## TCDM_14439 – Uncharacterized protein in Trypanosoma cruzi

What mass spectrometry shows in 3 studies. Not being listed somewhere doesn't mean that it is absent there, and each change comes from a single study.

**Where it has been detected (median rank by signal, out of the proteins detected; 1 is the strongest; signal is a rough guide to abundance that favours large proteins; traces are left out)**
  cultured cells [#560 of 3200 (3 studies, 310 to 1700)]
  cultured cells [#650 of 1900 (1 study)]

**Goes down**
  amastigotes vs epimastigotes [Trypanosoma cruzi Sylvio X10 amastigotes purified from infected H9-C2 cardiomyocyte cultures vs Trypanosoma cruzi Sylvio X10 epimastigotes from axenic culture]: 2.9-fold (n=4)
  cell-derived trypomastigotes vs epimastigotes [Trypanosoma cruzi Sylvio X10 cell culture-derived trypomastigotes from infected H9-C2 cardiomyocyte cultures vs Trypanosoma cruzi Sylvio X10 epimastigotes from axenic culture]: 2.4-fold (n=4)